## murB UDP-N-acetylenolpyruvoylglucosamine reductase, Escherichia coli

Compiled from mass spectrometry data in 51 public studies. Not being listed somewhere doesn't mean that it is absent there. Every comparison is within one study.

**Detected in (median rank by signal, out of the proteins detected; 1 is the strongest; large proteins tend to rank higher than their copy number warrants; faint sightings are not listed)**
cultured cells (Escherichia coli with Escherichia phage hildybeyeler); no. 620 of 2400 (1 study)
cultured cells (Escherichia coli with Escherichia virus T7); no. 840 of 2700 (1 study)
cultured cells; no. 990 of 1900 (43 studies, middle half 790 to 1100)
biofilm; no. 1300 of 2400 (1 study)
biofilm (Proteus mirabilis with Escherichia coli); no. 3200 of 5300 (1 study)
biofilm (Proteus mirabilis with Escherichia coli with Enterococcus faecalis); no. 3500 of 5700 (1 study)

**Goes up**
periplasmic hGH production (Hbp signal peptide) vs empty vector [Escherichia coli W3110 Δrha cells carrying a rhamnose-inducible expression vector, grown in LB]: quantified only in Hbp-hGH (n=3)
90 min outgrowth vs stationary phase (0 min) [Escherichia coli K-12 cells growing in LB]: 4.3× (n=2)
hfq deletion vs wild type [Escherichia coli K-12 MG1655 cells grown in Gutnick minimal medium and nitrogen-starved for 24 h]: 1.5× (n=3)
nitroxoline-resistant mutant M1 vs wild type [Escherichia coli ATCC 25922 grown to early stationary phase in Mueller-Hinton broth]: 1.6× (n=4)
5x rnpA49 amplification vs rnpA49 parent, both at 30 C [Escherichia coli K-12 MG1655 cultures]: 1.3× (n=2)
5x rnpA49 amplification vs rnpA49 parent, both at 40 C [Escherichia coli K-12 MG1655 cultures]: 1.7× (n=2)